# LOC123182633 – protein-synthesizing GTPase in Triticum aestivum

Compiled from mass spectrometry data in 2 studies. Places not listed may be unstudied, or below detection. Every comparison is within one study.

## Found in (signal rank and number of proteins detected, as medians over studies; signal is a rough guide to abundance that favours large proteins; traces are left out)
leaf — rank 260 of 4100 (1 study)
root — rank 2300 of 6100 (1 study)

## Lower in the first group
leaves of hydroponically grown wheat seedlings (cultivar Leningradskaya 6) | drought (20% PEG-6000, 8 days) vs control | 1.4-fold (n=3)